## SM 39:4;O3

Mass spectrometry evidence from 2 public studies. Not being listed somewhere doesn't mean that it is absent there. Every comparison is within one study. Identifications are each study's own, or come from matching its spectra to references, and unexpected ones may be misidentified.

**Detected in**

* bone marrow-derived macrophages (Mus musculus)  1 study
* optic chiasm (Xenopus laevis)  1 study

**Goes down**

* bone marrow-derived macrophages from mice; hippuric acid pre-treatment vs none, both stimulated with LPS plus IFNγ: 2.1-fold (n=4)